**ERG28, Ergosterol biosynthetic protein 28 homolog in Homo sapiens (entries 1 to 211 of 423)**

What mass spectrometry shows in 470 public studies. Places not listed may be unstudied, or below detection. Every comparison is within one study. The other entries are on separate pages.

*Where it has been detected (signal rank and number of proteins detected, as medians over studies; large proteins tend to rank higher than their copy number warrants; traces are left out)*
* skeletal muscle myotubes [no. 99 of 3600 (1 study)]
* sperm [no. 440 of 4000 (7 studies, 120 to 1200)]
* CD4+ CAR-T cells [no. 580 of 5100 (1 study)]
* UM-UC-3 cells [no. 600 of 5200 (1 study)]
* teratoma [no. 530 of 3400 (1 study)]
* intestinal organoid monolayers (Homo sapiens with microbial community) [no. 750 of 6300 (1 study)]
* CD8+ CAR-T cells [no. 760 of 6400 (1 study)]
* neural stem cells [no. 1200 of 8400 (2 studies, 1100 to 1300)]
* liver sinusoidal endothelial cells [no. 1200 of 6800 (1 study)]
* IMR-90 cells [no. 1200 of 7500 (1 study)]
* A431 cells [no. 1300 of 8000 (2 studies, 1100 to 1500)]
* pluripotent stem cells [no. 1100 of 5600 (1 study)]
* telencephalic organoids [no. 1200 of 5900 (1 study)]
* CaOV3 cells [no. 1100 of 5000 (1 study)]
* CuFi-5 cells [no. 990 of 3700 (1 study)]
* hepatocytes [no. 1000 of 3800 (6 studies, 500 to 2100)]
* primary hepatocytes [no. 1200 of 4900 (3 studies, 940 to 1200)]
* hepatic stellate cells [no. 1400 of 6400 (1 study)]
* OE33 cells [no. 1300 of 5500 (1 study)]
* pancreatic duct-like organoids [no. 1100 of 4200 (1 study)]
* trophectoderm-like cells [no. 1600 of 8600 (1 study)]
* MFM223 and MDA-MB-231 cells [no. 1500 of 6900 (1 study)]
* differentiated neural progenitor cells [no. 1400 of 5900 (1 study)]
* hepatocyte spheroids [no. 1100 of 3200 (3 studies, 920 to 1600)]
* stem cell-derived cardiomyocyte aggregates [no. 1200 of 4000 (1 study)]
* iPSC-derived dopaminergic neurons [no. 1800 of 8800 (1 study)]
* Calu-3 cells [no. 1700 of 7400 (2 studies, 1400 to 1900)]
* iPSC-derived cardiomyocyte differentiation culture [no. 1300 of 4400 (1 study)]
* temporal artery [no. 1300 of 4200 (1 study)]
* amniotic fluid cells [no. 1100 of 2700 (1 study)]
* prostate cancer organoids [no. 1700 of 7100 (1 study)]
* rectal cancer [no. 1300 of 4000 (1 study)]
* liver spheroids [no. 1300 of 3700 (2 studies, 1000 to 1500)]
* patient-derived tumoroids [no. 1700 of 6600 (1 study)]
* 22Rv1 cells [no. 1600 of 6000 (5 studies, 1500 to 2500)]
* semen [no. 900 of 1800 (1 study)]
* DU145 cells [no. 1700 of 6200 (2 studies)]
* cultured cancer cells [no. 2000 of 8300 (1 study)]
* Ramos cells [no. 1600 of 5500 (2 studies, 1400 to 1800)]
* THP-1 macrophages [no. 1600 of 5600 (2 studies, 1500 to 1700)]
* liver [no. 1500 of 4800 (16 studies, middle half 1100 to 2000)]
* SW1463 cells [no. 2000 of 8600 (1 study)]
* NIH:OVCAR-3 cells [no. 1500 of 4900 (1 study)]
* iPSC-derived microglia [no. 1600 of 5000 (2 studies, 1500 to 1700)]
* thoracic aorta [no. 1900 of 6800 (1 study)]
* Calu-3 cells (Homo sapiens with Severe acute respiratory syndrome coronavirus 2) [no. 2000 of 7400 (3 studies, 1500 to 2100)]
* AC16 cells [no. 1900 of 6500 (2 studies, 1800 to 1900)]
* IGROV1 cells [no. 1700 of 5200 (1 study)]
* enteroids [no. 1900 of 6300 (1 study)]
* BE(2)-C cells [no. 2100 of 7400 (1 study)]
* liver metastasis [no. 2000 of 7000 (1 study)]
* lung tumor [no. 2000 of 6800 (2 studies, 1700 to 2400)]
* fibroblasts [no. 1900 of 6100 (2 studies, 1000 to 2800)]
* soleus muscle [no. 1900 of 5800 (1 study)]
* skin [no. 1600 of 4100 (4 studies, 1100 to 1900)]
* T cells [no. 1700 of 4800 (4 studies, 1700 to 1800)]
* KURAMOCHI cells [no. 1800 of 5100 (1 study)]
* SK-MEL-2 cells [no. 2100 of 6600 (1 study)]
* HCT-15 cells [no. 1900 of 5400 (1 study)]
* LGG275 astrocytoma cells [no. 1900 of 5300 (1 study)]
* LS174T cells [no. 2000 of 6000 (1 study)]
* induced pluripotent stem cells [no. 2300 of 7800 (11 studies, middle half 1700 to 3000)]
* intracellular in epithelial cells (Pseudomonas aeruginosa with Homo sapiens) [no. 1700 of 4200 (1 study)]
* skin tumor [no. 2200 of 6500 (1 study)]
* Merkel cell carcinoma xenograft tumor (Homo sapiens with Mus musculus) [no. 2800 of 11000 (1 study)]
* iPSC-derived astrocytes (Homo sapiens with JC polyomavirus) [no. 2400 of 7600 (1 study)]
* BLM cells [no. 2400 of 7700 (1 study)]
* neurons [no. 2100 of 5800 (1 study)]
* SK-HEP-1 cells [no. 1600 of 3600 (1 study)]
* KM12SM cells [no. 2200 of 6700 (1 study)]
* pancreatic ductal adenocarcinoma xenograft (Homo sapiens with Mus musculus) [no. 1400 of 2800 (1 study)]
* Jurkat cells [no. 2200 of 6700 (10 studies, middle half 1800 to 3500)]
* SK-N-BE(2) cells [no. 2400 of 7600 (1 study)]
* SW480 cells [no. 2400 of 7900 (5 studies, 880 to 4600)]
* OVCAR-3 cells [no. 2600 of 8700 (2 studies, 2400 to 2800)]
* HepG2 cells [no. 2300 of 7000 (16 studies, middle half 1800 to 3300)]
* WaGa cells (Homo sapiens with Merkel cell polyomavirus) [no. 1800 of 4000 (1 study)]
* astrocytes [no. 1900 of 4800 (2 studies, 980 to 2900)]
* N/TERT-1 keratinocytes [no. 2300 of 6900 (1 study)]
* limbal epithelial stem cells [no. 1800 of 4100 (1 study)]
* microglia [no. 2400 of 7200 (1 study)]
* adrenal gland [no. 2400 of 6900 (2 studies, 1700 to 3000)]
* gastric cancer cell lines [no. 2500 of 7500 (1 study)]
* LPS141 cells [no. 2300 of 6600 (1 study)]
* NCI-H2030 cells [no. 2200 of 5600 (2 studies, 1500 to 2800)]
* neutrophils [no. 2100 of 5000 (1 study)]
* epidermal keratinocytes [no. 1700 of 3400 (2 studies, 1000 to 2300)]
* GAMG cells [no. 2400 of 6600 (1 study)]
* U2OS cells [no. 2500 of 7300 (6 studies, 2200 to 4800)]
* colorectal adenoma [no. 2100 of 5200 (2 studies)]
* Ishikawa cells [no. 2400 of 6800 (1 study)]
* PSN1 cells [no. 2800 of 8900 (1 study)]
* HPAF-II cells [no. 1700 of 3400 (2 studies, 970 to 2500)]
* LX-2 cells [no. 2500 of 7300 (2 studies, 1700 to 3300)]
* LNCaP cells [no. 2400 of 6400 (4 studies, 1900 to 5100)]
* dermal fibroblasts [no. 2400 of 6400 (3 studies, 1200 to 2800)]
* induced neurons [no. 2800 of 8700 (2 studies, 2200 to 3400)]
* colon organoids [no. 2600 of 7500 (1 study)]
* HFF-1 cells [no. 2400 of 6500 (2 studies, 2300 to 2600)]
* NCI-H1975 cells [no. 2700 of 7900 (1 study)]
* placenta barrier model [no. 2500 of 7000 (1 study)]
* 3D bone model [no. 1800 of 3300 (1 study)]
* iPSC-derived midbrain dopaminergic neurons [no. 2500 of 6800 (2 studies, 930 to 4100)]
* HepaRG cells [no. 1500 of 2400 (1 study)]
* occipital artery [no. 2000 of 4200 (1 study)]
* PC-3 cells [no. 2500 of 6900 (7 studies, 1800 to 4900)]
* SK-MEL-147 cells [no. 2800 of 8000 (1 study)]
* MCF10A cells [no. 2600 of 7200 (5 studies, 1000 to 3700)]
* keratinocytes [no. 2100 of 4400 (2 studies, 2000 to 2100)]
* double-positive cells [no. 2400 of 5800 (1 study)]
* HT-29 cells [no. 3000 of 9100 (3 studies, 1300 to 5200)]
* mesenchymal stem cells [no. 1600 of 2700 (1 study)]
* pancreatic cancer cell lines [no. 1900 of 3500 (1 study)]
* PNT1A cells [no. 2300 of 5300 (1 study)]
* MCF-7 cells [no. 2700 of 7000 (14 studies, middle half 2000 to 3600)]
* OV231 cells [no. 2700 of 7200 (1 study)]
* pancreas [no. 2600 of 6300 (2 studies, 1200 to 4000)]
* T47D cells [no. 2500 of 5900 (3 studies, 1500 to 4400)]
* HepAD38 cells [no. 2200 of 4400 (1 study)]
* CD4+ T cells [no. 2900 of 7700 (2 studies, 600 to 5200)]
* ovarian tumor [no. 2900 of 7700 (2 studies, 2900 to 3000)]
* KM12C cells [no. 2800 of 6800 (1 study)]
* Capan-2 cells [no. 2400 of 4900 (1 study)]
* prostate cancer cells [no. 3100 of 8400 (2 studies, 1400 to 4800)]
* H441 cells [no. 3000 of 7700 (2 studies, 2800 to 3200)]
* iPSC-derived podocytes [no. 2000 of 3400 (1 study)]
* iPSC-derived midbrain progenitor cells [no. 2800 of 6700 (1 study)]
* Huh7 cells (Homo sapiens with SARS coronavirus) [no. 2800 of 6500 (1 study)]
* hepatic progenitor cells [no. 2000 of 3400 (1 study)]
* NCI-H660 cells [no. 3400 of 9500 (1 study)]
* mammary xenograft tumor (Homo sapiens with Mus musculus) [no. 3100 of 8300 (1 study)]
* Caco-2 cells (Homo sapiens with Severe acute respiratory syndrome coronavirus 2) [no. 2700 of 5900 (2 studies, 2400 to 3000)]
* pericytes [no. 2800 of 6500 (1 study)]
* MIA PaCa-2 cells [no. 2900 of 6800 (3 studies, 2700 to 3200)]
* breast tumor [no. 2900 of 6700 (1 study)]
* iPSC-derived astrocytes [no. 2900 of 6900 (3 studies, 2800 to 4300)]
* A673 cells [no. 2700 of 5900 (2 studies, 2200 to 3300)]
* OVSAHO cells [no. 2500 of 5000 (1 study)]
* mobilized peripheral blood CD34+ cells [no. 3300 of 8300 (1 study)]
* Huh7 cells (Homo sapiens with MERS coronavirus) [no. 3000 of 6900 (1 study)]
* HMy2.C1R cells [no. 3200 of 7700 (1 study)]
* astrocytes (Homo sapiens with Human immunodeficiency virus 1 with Severe acute respiratory syndrome coronavirus 2) [no. 2700 of 5600 (1 study)]
* craniopharyngioma [no. 2600 of 5300 (1 study)]
* LNCaP AI cells [no. 3000 of 6700 (1 study)]
* AGS cells [no. 2900 of 6500 (2 studies, 1500 to 4300)]
* exocrine pancreas [no. 2800 of 5800 (2 studies, 2200 to 3400)]
* HT-1080 cells [no. 3000 of 6600 (4 studies, 2400 to 4400)]
* leukemic stem/progenitor cells [no. 3200 of 7800 (1 study)]
* RD cells [no. 3200 of 7700 (2 studies, 3100 to 3400)]
* colon [no. 2800 of 5600 (2 studies, 1300 to 4200)]
* MCF7 and T47D cells [no. 3200 of 7400 (1 study)]
* pancreatic islets [no. 2800 of 5800 (2 studies, 2700 to 3000)]
* DLD-1 cells [no. 3300 of 7800 (4 studies, 2000 to 3900)]
* ERα-CALUX cells [no. 2600 of 4700 (1 study)]
* HEK293T cells [no. 3200 of 7200 (14 studies, middle half 3000 to 4300)]
* olfactory mucosa [no. 2200 of 3300 (1 study)]
* T-REx-293 cells [no. 3600 of 8900 (1 study)]
* cerebral organoids [no. 3200 of 7200 (4 studies, 1500 to 4700)]
* BT-474 cells [no. 3300 of 7700 (2 studies, 2100 to 4600)]
* Hep3B2.1-7 cells [no. 3100 of 6600 (1 study)]
* Huh7 cells [no. 3300 of 7400 (7 studies, 1200 to 4400)]
* skin organoid epidermis [no. 3200 of 7100 (1 study)]
* astrocytes (Homo sapiens with Severe acute respiratory syndrome coronavirus 2) [no. 2900 of 5600 (1 study)]
* HCT116 cells [no. 2900 of 5600 (8 studies, middle half 2100 to 3800)]
* HEK293 cells [no. 3300 of 7200 (18 studies, middle half 2300 to 3800)]
* temporal cortex [no. 2900 of 5300 (1 study)]
* SNU-C5 cells (Homo sapiens with Escherichia coli) [no. 3800 of 9100 (1 study)]
* ARPE-19 cells [no. 3200 of 6600 (2 studies, 2300 to 4100)]
* THP-1 cells [no. 3100 of 6100 (4 studies, 2500 to 4400)]
* 143B cells [no. 2700 of 4500 (1 study)]
* pancreatic tumor [no. 3500 of 7600 (1 study)]
* iPSC-derived cardiac cells [no. 3300 of 6800 (1 study)]
* K562 cells [no. 3300 of 7000 (5 studies, 2900 to 4700)]
* JSQ-3 cells [no. 2300 of 3300 (1 study)]
* SK-OV-3 cells [no. 2800 of 4900 (2 studies, 2700 to 2900)]
* blood neutrophils [no. 2600 of 4100 (2 studies, 1700 to 3400)]
* proximal tubular epithelial cells [no. 3200 of 6400 (1 study)]
* iPSC-derived retinal pigment epithelium [no. 3500 of 7600 (1 study)]
* SNU-C5 cells [no. 3600 of 8000 (1 study)]
* pericytes (Homo sapiens with Human immunodeficiency virus 1 with Severe acute respiratory syndrome coronavirus 2) [no. 3300 of 6500 (1 study)]
* HEK293A cells [no. 2700 of 4400 (1 study)]
* JHOC-5 cells [no. 3400 of 6900 (2 studies, 1900 to 4900)]
* iPSC-derived neurons [no. 3400 of 6900 (3 studies, 2800 to 4600)]
* cholangiocytes [no. 3600 of 7500 (1 study)]
* pancreatic stellate cells [no. 2700 of 4200 (1 study)]
* iPSC-derived cortical neurons [no. 3100 of 5500 (2 studies, 2600 to 3600)]
* brain organoids (Homo sapiens with Oropouche virus) [no. 3000 of 5200 (1 study)]
* cardiac endothelial cells [no. 3800 of 8400 (1 study)]
* H1299 cells [no. 3600 of 7500 (2 studies, 3400 to 3800)]
* HUVEC [no. 3900 of 8900 (2 studies, 3500 to 4300)]
* LS1034 cells [no. 3700 of 7900 (1 study)]
* cervical squamous cell carcinoma cells [no. 3300 of 6300 (1 study)]
* brain microvascular endothelial cells [no. 3400 of 6500 (2 studies, 2100 to 4600)]
* iPSC-derived cardioids [no. 2800 of 4600 (1 study)]
* kidney tubular epithelial cells [no. 4000 of 9200 (1 study)]
* SUM159PT cells [no. 3100 of 5600 (2 studies, 2700 to 3600)]
* NT2-D1 cells [no. 2900 of 4800 (1 study)]
* colorectal cancer organoids [no. 3300 of 6300 (2 studies, 3300 to 3400)]
* right atrial appendage [no. 2600 of 3900 (1 study)]
* AML cells [no. 3100 of 5400 (2 studies, 2000 to 4200)]
* A2780 cells [no. 3400 of 6300 (2 studies, 1800 to 5000)]
* Hs 578T cells [no. 3200 of 5800 (1 study)]
* HaCaT cells [no. 4000 of 9000 (2 studies, 3600 to 4500)]
* neural progenitor cells [no. 3400 of 6500 (2 studies, 2100 to 4800)]
* stem cell-derived cerebral organoids [no. 3200 of 5600 (1 study)]
* pericytes (Homo sapiens with Severe acute respiratory syndrome coronavirus 2) [no. 3500 of 6500 (1 study)]
* SH-SY5Y cells [no. 4000 of 8900 (6 studies, 3100 to 6500)]
* Caco-2 cells [no. 2900 of 4500 (5 studies, 1000 to 3500)]
* MDA-MB-231 cells [no. 3500 of 6600 (8 studies, middle half 2400 to 4300)]
* organotypic epidermis [no. 3500 of 6700 (1 study)]
* transplanted colon organoids [no. 3000 of 4700 (1 study)]